== TMSB10 (Thymosin beta-10), Equus caballus [P63314] ==

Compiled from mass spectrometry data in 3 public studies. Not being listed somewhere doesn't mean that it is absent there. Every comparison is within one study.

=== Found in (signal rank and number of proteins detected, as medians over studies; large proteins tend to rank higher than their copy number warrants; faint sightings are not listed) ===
* deep digital flexor tendon: #350 of 3900 (1 study)
* common digital extensor tendon: #670 of 3800 (1 study)
* superficial digital flexor tendon: #800 of 4600 (1 study)
* left atrium: #1200 of 2800 (2 studies, 580 to 1900)
* right atrium: #2100 of 3000 (1 study)

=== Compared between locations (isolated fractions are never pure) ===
* deep digital flexor tendon vs common digital extensor tendon — Equus caballus — 1.8x higher (n=19)